**Mus musculus Mgst2 Microsomal glutathione S-transferase 2 [A2RST1]**

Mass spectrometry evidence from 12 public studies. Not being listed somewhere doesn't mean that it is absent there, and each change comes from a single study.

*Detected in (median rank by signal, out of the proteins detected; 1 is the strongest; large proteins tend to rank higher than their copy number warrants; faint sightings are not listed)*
* intestinal epithelial cells: #890 of 7300 (1 study)
* Hepa 1-6 cells: #1000 of 6100 (2 studies, 350 to 1700)
* C2C12 cells: #2000 of 7200 (1 study)
* hepatoma cells: #2800 of 8600 (1 study)
* colon: #1900 of 3400 (3 studies, 1500 to 2100)
* fibroblasts: #4500 of 7900 (1 study)
* Ba/F3 cells: #3900 of 5700 (1 study)

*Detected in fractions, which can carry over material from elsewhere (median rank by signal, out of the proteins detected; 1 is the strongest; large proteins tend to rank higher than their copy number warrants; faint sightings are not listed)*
* small intestinal epithelial cells, membranes: #540 of 6400 (1 study)
* C2C12 cells, nucleus: #1200 of 5800 (1 study)

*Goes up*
* Psmb7 knockout vs ROSA control knockout, untreated — RAW264.7-Dox-Cas9 mouse macrophage cells with Cas9 induced by doxycycline — 2x (n=3)
* Psmb7 knockout vs ROSA control knockout, both stimulated with LPS — RAW264.7-Dox-Cas9 mouse macrophage cells with Cas9 induced by doxycycline — 1.6x (n=3)
* LPS vs untreated, in ROSA control knockout cells — RAW264.7-Dox-Cas9 mouse macrophage cells with Cas9 induced by doxycycline — 1.5x (n=3)